## Abce1 – ATP-binding cassette sub-family E member 1, Cricetulus griseus

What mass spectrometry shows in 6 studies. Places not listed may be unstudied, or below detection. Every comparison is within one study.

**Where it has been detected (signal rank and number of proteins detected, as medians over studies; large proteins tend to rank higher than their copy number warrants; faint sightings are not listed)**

  CHO-K1 cells  #300 of 3000 (5 studies, 200 to 450)
  CHO cells  #240 of 1100 (1 study)
  CHO-K1GS cells  #730 of 4700 (1 study)

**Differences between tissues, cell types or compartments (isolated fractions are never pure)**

  Cricetulus griseus CHO-K1 cells | small extracellular vesicles vs soluble host cell protein, late death phase | quantified only in EV late death (n=2)